Title: HDT1 Histone deacetylase HDT1, Arabidopsis thaliana [Q9FVE6]

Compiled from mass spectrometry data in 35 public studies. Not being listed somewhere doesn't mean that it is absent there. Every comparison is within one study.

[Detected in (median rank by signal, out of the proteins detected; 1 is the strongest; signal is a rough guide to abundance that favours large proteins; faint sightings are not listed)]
• mature pollen; #150 of 3700 (1 study)
• embryo; #150 of 1900 (1 study)
• cultured cells; #550 of 4700 (2 studies, 510 to 580)
• cell suspension culture; #640 of 4800 (1 study)
• seed; #1200 of 7800 (1 study)
• root; #1900 of 6600 (5 studies, 1100 to 2500)
• seedling; #2000 of 4800 (10 studies, middle half 900 to 2500)
• shoot; #2000 of 4400 (3 studies, 2000 to 2400)
• leaf; #1900 of 3200 (2 studies, 1400 to 2500)
• whole plant; #2600 of 4900 (3 studies, 750 to 2700)
• rosette; #2200 of 3600 (2 studies, 670 to 3800)

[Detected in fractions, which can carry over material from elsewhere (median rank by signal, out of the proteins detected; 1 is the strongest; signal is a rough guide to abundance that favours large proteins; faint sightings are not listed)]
• chloroplasts; #440 of 3700 (1 study)
• inflorescence, nuclei-enriched extract; #460 of 3200 (1 study)
• cell suspension culture, soluble fraction; #1600 of 6000 (1 study)

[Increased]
• ciaf1-1 mutant vs wild type Col-0, in leaves of mature rosette of Arabidopsis thaliana: 1.4-fold (n=2)
• imbibed (48 h) vs after-ripened seeds, monosomal fraction, in seeds of Arabidopsis thaliana accession Col-0: 5.6-fold (n=3)
• imbibed (48 h) vs after-ripened seeds, monosomal fraction, in seeds of Arabidopsis thaliana accession Cvi-0: 8-fold (n=3)
• lincomycin vs untreated, in Col-0, in 6-day-old Arabidopsis thaliana Col-0 seedlings: 2.5-fold (n=3)
• lincomycin vs untreated, in gun1-102 mutant, in 6-day-old Arabidopsis thaliana gun1-102 mutant seedlings: 2-fold (n=3)
• var1-1 mutant vs wild type, under cold stress at 12 °C, in whole Arabidopsis thaliana plants: 2.3-fold (n=3)

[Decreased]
• heterozygous uS10c deletion vs wild type, in 3-day-old Arabidopsis thaliana seedlings: 1.7-fold (n=3)
• bpg2 mutant with heterozygous uS10c deletion vs wild type, in 3-day-old Arabidopsis thaliana seedlings: 1.5-fold (n=3)
• cycloheximide (24 h) vs no cycloheximide (24 h), wild type, in 15-day-old Arabidopsis thaliana Col-0 seedlings grown on MS agar with 1% sucrose: 1.7-fold (n=5)
• light-grown vs dark-grown, in Arabidopsis thaliana cell suspension cultures: 1.5-fold (n=4)
• carbon starvation vs control with carbon, in Arabidopsis thaliana Col-0 plants: 1.9-fold (n=4)
• nitrogen starvation vs control with nitrogen, in Arabidopsis thaliana Col-0 plants: 3-fold (n=4)
• carbon starvation vs control with carbon, in atg5 knockout, in Arabidopsis thaliana plants: 6.5-fold (n=4)
• nitrogen starvation vs control with nitrogen, in atg5 knockout, in Arabidopsis thaliana plants: 22-fold (n=4); this study has 2 more such comparisons

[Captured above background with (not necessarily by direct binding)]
• VRN1-FLAG line #37 IP vs IP in wild type without the transgene, in anti-FLAG immunoprecipitates from crosslinked nuclei of Arabidopsis thaliana seedlings: 3.8-fold (n=2)

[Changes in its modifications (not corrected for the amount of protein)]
• T226 phosphorylation (Q9FVE6): phosphate vs phosphate-starved, in Arabidopsis thaliana suspension cell cultures: quantified only in phosphate (n=4)